Homo sapiens DCX, Neuronal migration protein doublecortin [O43602]

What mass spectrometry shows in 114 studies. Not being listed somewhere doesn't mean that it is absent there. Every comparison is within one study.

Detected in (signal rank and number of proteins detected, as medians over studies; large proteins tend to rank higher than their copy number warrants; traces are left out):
neurons  #55 of 5800 (1 study)
iPSC-derived dopaminergic neurons  #74 of 8800 (1 study)
cortical plate  #55 of 2600 (1 study)
double-positive cells  #88 of 5800 (1 study)
induced neurons  #110 of 5900 (5 studies, 11 to 980)
striatum  #46 of 840 (1 study)
subplate  #47 of 830 (1 study)
iPSC-derived midbrain dopaminergic neurons  #150 of 6800 (2 studies, 110 to 190)
cortical organoids  #140 of 4800 (5 studies, 11 to 400)
lateral ganglionic eminence  #61 of 770 (1 study)
iPSC-derived neurons  #180 of 6900 (5 studies, 55 to 460)
pluripotent stem cell-derived neurons  #140 of 4100 (1 study)
cortical neurons  #110 of 2200 (1 study)
cerebellar cortex  #73 of 790 (1 study)
iPSC-derived neural cells  #240 of 8300 (1 study)
dorsal subventricular zone  #75 of 770 (1 study)
midbrain organoids  #180 of 4400 (2 studies, 140 to 220)
cerebellar white matter  #82 of 890 (1 study)
medulloblastoma tumor  #290 of 8300 (1 study)
brain organoids (Homo sapiens with Oropouche virus)  #250 of 5200 (1 study)
medial ganglionic eminence  #97 of 760 (1 study)
iPSC-derived cortical neurons  #270 of 5500 (2 studies, 200 to 340)
KCNR cells  #420 of 8700 (1 study)
frontal lobe  #250 of 3000 (1 study)
medulloblastoma  #490 of 7700 (2 studies, 280 to 710)
spinal cord  #170 of 820 (1 study)
iPSC-derived podocytes  #460 of 3400 (1 study)
teratoma  #460 of 3400 (1 study)
iPSC-derived neuronal cells  #760 of 7600 (1 study)
brainstem organoids  #510 of 3000 (1 study)
Mast97 cells  #890 of 8700 (1 study)
stem cell-derived islets  #680 of 4700 (1 study)
MAST109 cells  #990 of 8700 (1 study)
cerebral organoids  #860 of 5400 (9 studies, middle half 240 to 1000)
neural progenitor cells  #920 of 5700 (5 studies, 100 to 1400)
skeletal muscle organoids  #380 of 920 (1 study)
ventricular zone  #690 of 2600 (1 study)
neural stem cell spheroids  #720 of 2600 (1 study)
TT cells  #1400 of 8100 (1 study)
SK-N-BE(2)-C cells  #1100 of 4700 (1 study)
BE(2)-C cells  #1500 of 7400 (1 study)
differentiated neural progenitor cells  #1400 of 5900 (1 study)
neural stem cells  #1700 of 8400 (2 studies, 1000 to 2500)
LGG275 astrocytoma cells  #1400 of 5300 (1 study)
Ewing sarcoma cells  #1700 of 7300 (1 study)
SK-N-BE(2) cells  #1700 of 6600 (2 studies, 780 to 2600)
SH-SY5Y cells  #1800 of 7100 (13 studies, middle half 1100 to 2600)
differentiated SH-SY5Y cells  #780 of 1300 (1 study)
diffuse intrinsic pontine glioma cells  #1400 of 2600 (1 study)
brain  #2200 of 5700 (2 studies, 840 to 3500)
D283 Med cells  #2900 of 9600 (1 study)
SK-N-SH cells  #1700 of 3300 (1 study)
pancreatic β-like cell spheroids  #1500 of 2400 (1 study)
SK-N-SH cells (Homo sapiens with Japanese encephalitis virus)  #1800 of 3200 (1 study)
SK-N-SH cells (Homo sapiens with Severe acute respiratory syndrome coronavirus 2)  #2200 of 4600 (1 study)
SK-N-SH cells (Homo sapiens with West Nile virus)  #1800 of 3200 (1 study)
IMR-32 cells  #2000 of 3200 (1 study)
SK-N-BE(2) cells (Homo sapiens with Human alphaherpesvirus 3)  #2700 of 5600 (1 study)
NBL-S cells  #2200 of 3900 (1 study)
stem cell-derived cerebral organoids  #2700 of 5600 (1 study)
iPSC-derived astrocytes  #2800 of 6100 (2 studies, 2700 to 3000)
cerebral cortex  #2800 of 5600 (3 studies, 45 to 4100)
H9 embryonic stem cells  #2700 of 4600 (1 study)
2-cell embryo  #3200 of 6100 (1 study)
induced pluripotent stem cells  #4100 of 8600 (2 studies, 4000 to 4100)
germinal vesicle oocytes  #3500 of 6000 (1 study)
lentoid bodies  #4300 of 8700 (1 study)
MCF-7 cells  #4200 of 7400 (1 study)
telencephalic organoids  #3700 of 5900 (1 study)
choroid plexus organoids  #3900 of 6300 (1 study)
NB1 cells  #4700 of 8300 (2 studies, 4200 to 5200)
prefrontal cortex  #4800 of 8500 (1 study)
embryoid bodies  #4700 of 7200 (1 study)
embryonic stem cells  #5200 of 8100 (2 studies, 4900 to 5500)

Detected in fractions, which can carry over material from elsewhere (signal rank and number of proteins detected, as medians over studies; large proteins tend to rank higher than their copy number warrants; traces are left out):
iPSC-derived cortical neurons, insoluble fraction  #74 of 3200 (1 study)
fetal cortex cerebroids, soluble ECM fraction  #84 of 2800 (1 study)
fetal cortex cerebroids, cellular CHAPS-soluble fraction  #160 of 2700 (1 study)
fetal cortex cerebroids, insoluble extracellular matrix fraction  #230 of 2500 (1 study)
spinal microtissues, culture medium  #220 of 830 (1 study)
SH-SY5Y cells, cell surface  #440 of 2300 (1 study)
iPSC-derived motor neurons, synaptosomes  #950 of 3300 (1 study)
NGP cells, plasma membrane  #1400 of 5500 (1 study)
neuroblastoma xenograft, plasma membrane  #1300 of 4400 (1 study)
NB-EBC1 cells, plasma membrane  #1400 of 5000 (1 study)

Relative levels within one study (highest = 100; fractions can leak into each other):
cortical neurons 100, neural progenitor cells 2, induced pluripotent stem cells 1
TT cells 100, COR-L24 cells 2
cerebral cortex 100, subplate 90, striatum 90, lateral ganglionic eminence 68, down to spinal cord 23

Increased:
development group (neonates and infants) vs children and adults, in brain microvessels isolated from post-mortem human cortex: 36× (n=10)
day 25 vs day 0 of differentiation, in human cerebral organoids derived from stem cells: 1.6× (n=4)
day 43 vs day 0 of differentiation, in human cerebral organoids derived from stem cells: 2.9× (n=4)
day 70 vs day 0 of differentiation, in human cerebral organoids derived from stem cells: 5.2× (n=4)
day 120 vs day 0 of differentiation, in human cerebral organoids derived from stem cells: 4.2× (n=4)
neurons vs neural progenitor cells, in cortical neurons differentiated from human induced pluripotent stem cells vs neural progenitor cells differentiated from human induced pluripotent stem cells: 53× (n=6)
14 days of differentiation (PBS) vs undifferentiated, in human neural stem cells differentiated in culture for 14 days vs human neural stem cells in culture: 13× (n=3)
embryoid bodies vs iPSCs, in embryoid bodies differentiated from human hi12 iPSCs vs human hi12 induced pluripotent stem cells: 1.5× (n=3)
Ngn2-induced neurons (18 days) vs hiPSCs, in human hiPSC-derived Ngn2-induced neurons vs human hiPSCs: 260× (n=2)
differentiation time point 10 vs time point 1, in human iPSC-derived NGN2-induced glutamatergic neurons: 14× (n=2)
day 1 vs day 0 of neuronal differentiation, in H9 human embryonic stem cells differentiating into induced neurons by NGN2 induction: 2.2× (n=2)
day 2 vs day 0 of neuronal differentiation, in H9 human embryonic stem cells differentiating into induced neurons by NGN2 induction: 2.5× (n=2)
day 4 vs day 0 of neuronal differentiation, in H9 human embryonic stem cells differentiating into induced neurons by NGN2 induction: 3.4× (n=2)
day 6 vs day 0 of neuronal differentiation, in H9 human embryonic stem cells differentiating into induced neurons by NGN2 induction: 13× (n=2); this study has 3 more such comparisons
9 days of differentiation vs undifferentiated iPSCs, in human iPSC-derived NGN2-induced glial-free excitatory neurons (igNeurons) differentiated from iPSCs: 120× (n=3)
day 40 neurons vs undifferentiated iPSCs, in human iPSC-derived NGN2-induced glial-free excitatory neurons (igNeurons) differentiated from iPSCs: 110× (n=3)
day 7 of neuronal induction vs undifferentiated iPSCs, in human iPSC-derived cells carrying doxycycline-inducible NGN2, cultured feeder-free: 750× (n=3)
day 14 of neuronal induction vs undifferentiated iPSCs, in human iPSC-derived cells carrying doxycycline-inducible NGN2, cultured feeder-free: 860× (n=3)
iPSC 201B7 vs parental dermal fibroblasts, in human induced pluripotent stem cells 201B7 vs human dermal fibroblasts HDF1388 in culture: quantified only in iPSC (n=3)
day 3 of neuronal differentiation vs undifferentiated iPSCs, in human KOLF2.1J iPSCs differentiated into neurons in culture: 21× (n=5)
day 7 of neuronal differentiation vs undifferentiated iPSCs, in human KOLF2.1J iPSCs differentiated into neurons in culture: 97× (n=5)
day 10 of neuronal differentiation vs undifferentiated iPSCs, in human KOLF2.1J iPSCs differentiated into neurons in culture: 150× (n=5)
day 14 of neuronal differentiation vs undifferentiated iPSCs, in human KOLF2.1J iPSCs differentiated into neurons in culture: 170× (n=5); this study has 2 more such comparisons
day 1 vs day 0 of doxycycline-induced NGN3 differentiation, in human NGN3-inducible iPSC-derived neurons (NGN3m line) differentiated in culture: quantified only in Day 1 (n=3)
day 3 vs day 0 of doxycycline-induced NGN3 differentiation, in human NGN3-inducible iPSC-derived neurons (NGN3m line) differentiated in culture: quantified only in Day 3 (n=3)
day 5 vs day 0 of doxycycline-induced NGN3 differentiation, in human NGN3-inducible iPSC-derived neurons (NGN3m line) differentiated in culture: quantified only in Day 5 (n=3)
day 5 vs day 3 of doxycycline-induced NGN3 differentiation, in human NGN3-inducible iPSC-derived neurons (NGN3m line) differentiated in culture: 4.2× (n=3)
day 15 of differentiation vs day 0, wild type, in human LUHMES cells differentiated towards neurons in culture: quantified only in WT day 15 (n=3)
differentiation time point 10 vs time point 1, in human iPSC-derived patterned motor neurons: 14× (n=2)
ALKAL2 (24 h) vs untreated, in human NB1 neuroblastoma cells: 1.4× (n=2)
neural progenitor cells vs pluripotent stem cells, in neural progenitor cells differentiated from human induced pluripotent stem cells vs human induced pluripotent stem cells: 9.8× (n=6)
3D neurosphere culture vs 2D monolayer culture, in iPSC-derived neural stem cells from human donors: 1.9× (n=5)
day 21 neural stem cells vs day 0 iPSCs, in 3D neural stem cell spheroids derived from human SBAD2 iPSCs by neural induction vs human SBAD2 induced pluripotent stem cells: quantified only in D21 control (n=5)
day 3 vs day 0 of neuronal induction, 2D culture, in human ReNcell neural stem cells differentiated into neurons: 8.4× (n=2)
day 8 vs day 0 of neuronal induction, 2D culture, in human ReNcell neural stem cells differentiated into neurons: 8.5× (n=2)
day 18 vs day 0 of neuronal induction, 2D culture, in human ReNcell neural stem cells differentiated into neurons: 6× (n=2)
day 3 vs day 0 of neuronal induction, 3D culture, in human ReNcell neural stem cells differentiated into neurons: 3.9× (n=2); this study has 2 more such comparisons
differentiated vs undifferentiated, wild type, in human SH-SY5Y neuroblastoma cells: 2.9× (n=3)
8 days vs 0 min of differentiation, in human pluripotent stem cells differentiating into cerebral organoids: 4.1× (n=4)
FB23-2 (8 µM, 24 h) vs DMSO, in patient-derived SU-DIPGXIII diffuse midline glioma cells: 1.8× (n=3)
day 90 vs day 60, in intact dorsal forebrain-enriched telencephalic organoids grown from human H9 embryonic stem cells: 1.7× (n=3)
fibroid vs myometrium, in uterine fibroid tissue from women undergoing surgery vs uterine myometrium tissue from women undergoing surgery for uterine fibroids: 1.7× (n=39)
TA shRNA knockdown vs no knockdown, both with doxycycline for 9 days, in human WaGa Merkel cell carcinoma cells: 1.6× (n=3)

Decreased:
triple-negative breast tumor vs matched adjacent non-tumor tissue, in surgically resected breast tissue from patients with triple-negative breast cancer: 7.8× (n=9)
schizophrenia patient-derived vs healthy control-derived, in cerebral organoids (35-40 days in vitro) differentiated from human induced pluripotent stem cells: 1.5× (n=8)
embryoid body differentiation vs undifferentiated stem cells, in embryoid bodies differentiated from human HS980 embryonic stem cells vs human HS980 embryonic stem cells: 1.4× (n=3)
day 59 duct-like organoids vs day 13 pancreatic progenitors, in pancreatic cells differentiated in vitro from human embryonic stem cell line HUES8: 4.1× (n=3)
heterozygous USP7 knockout vs wild type, differentiated, in human SH-SY5Y neuroblastoma cells: 2.4× (n=3)
FT671 vs DMSO, undifferentiated, in human SH-SY5Y neuroblastoma cells: 6.5× (n=3)
retinoic acid then retinoic acid plus TPA in 10% FBS for 6 days vs undifferentiated, in human SH-SY5Y neuroblastoma cells: 1.8× (n=3)
differentiation for 10 days vs undifferentiated, wild type, in human SH-SY5Y neuroblastoma cells: quantified only in WT undifferentiated (n=3)

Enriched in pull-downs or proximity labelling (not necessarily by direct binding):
CDK5RAP2 pull-down vs no-antibody control, in centrosome-bait immunoprecipitates from iPSC-derived human neurons (day 40): quantified only in CDK5RAP2 (n=4)

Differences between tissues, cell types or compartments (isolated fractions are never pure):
DCX-YFP positive vs negative cells, time point 2, in FACS-sorted cells from human cerebral organoids carrying a DCX-YFP reporter: 16× higher (n=3)
DCX-YFP positive vs negative cells, time point 3, in FACS-sorted cells from human cerebral organoids carrying a DCX-YFP reporter: 18× higher (n=3)
cortical plate vs ventricular zone, in microdissected layers of human developing neocortex: 7.5× higher (n=4, technical repeats)
dorsal subventricular zone vs cerebral cortex, in formalin-fixed paraffin-embedded mid-gestation human fetal brain tissue (14-16 gestational weeks): 2× lower (n=6)
neurites vs somata, wild-type ZNF804A, in Homo sapiens iPSC-derived cortical neurons: 1.8× higher (n=5)
CD44-negative GLAST-negative oligodendrocyte-like cells vs CD44-positive GLAST-positive astrocyte-like cells, in sorted cells of the IDH1-mutant astrocytoma-derived line LGG275 after growth factor withdrawal: 1.5× higher (n=3)
hSYN1::dTomato+ neurons vs SOX2::EGFP+ progenitors at day 40, in Homo sapiens: 3.6× higher (n=3)
hSYN1::dTomato+ neurons vs SOX2::EGFP+ progenitors at day 60, in Homo sapiens: 2.1× higher (n=3)
hSYN1::dTomato+ neurons vs SOX2::EGFP+ progenitors at day 90, in Homo sapiens: 1.5× higher (n=3)
hSYN1::dTomato+ neurons vs SOX2::EGFP+ progenitors at day 120, in Homo sapiens: 1.4× higher (n=3)
spinal cord vs cerebral cortex, in formalin-fixed paraffin-embedded mid-gestation human fetal brain tissue (14-16 gestational weeks): 4.5× lower (n=6)

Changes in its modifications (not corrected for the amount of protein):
S287 phosphorylation (O43602): 1 day vs 0 min of differentiation, in human pluripotent stem cells differentiating into cerebral organoids: 1.4× higher (n=4)
S287 phosphorylation (O43602): 8 days vs 0 min of differentiation, in human pluripotent stem cells differentiating into cerebral organoids: 6× higher (n=4)
S306 phosphorylation (O43602): 4 days vs 0 min of differentiation, in human pluripotent stem cells differentiating into cerebral organoids: 1.8× higher (n=4)
S306 phosphorylation (O43602): 8 days vs 0 min of differentiation, in human pluripotent stem cells differentiating into cerebral organoids: 5.4× higher (n=4)
S335 phosphorylation (O43602): IGF-1 (10 nM, 15 min) vs unstimulated, in human SH-SY5Y neuroblastoma cells, serum-starved for 4 h: 1.9× lower (n=6)
S335 phosphorylation (O43602): 1Ins analog (10 nM, 15 min) vs unstimulated, in human SH-SY5Y neuroblastoma cells, serum-starved for 4 h: 1.9× lower (n=6)
S339 phosphorylation (O43602): 8 days vs 0 min of differentiation, in human pluripotent stem cells differentiating into cerebral organoids: 4.5× higher (n=4)